Title: MERTK (receptor protein-tyrosine kinase), Sus scrofa

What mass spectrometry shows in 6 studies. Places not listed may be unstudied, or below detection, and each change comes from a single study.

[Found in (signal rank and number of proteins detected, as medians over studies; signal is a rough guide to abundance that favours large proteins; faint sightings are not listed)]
  blood plasma; no. 350 of 1000 (1 study)
  cerebrospinal fluid; no. 460 of 740 (1 study)
  stomach pylorus; no. 1700 of 3000 (1 study)
  lung; no. 3100 of 6100 (1 study)
  cerebral cortex; no. 3000 of 4600 (1 study)
  pancreas; no. 3900 of 6900 (1 study)

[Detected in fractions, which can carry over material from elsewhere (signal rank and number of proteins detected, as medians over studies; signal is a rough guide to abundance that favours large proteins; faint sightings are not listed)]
  blood plasma, depleted of abundant proteins; no. 280 of 1100 (1 study)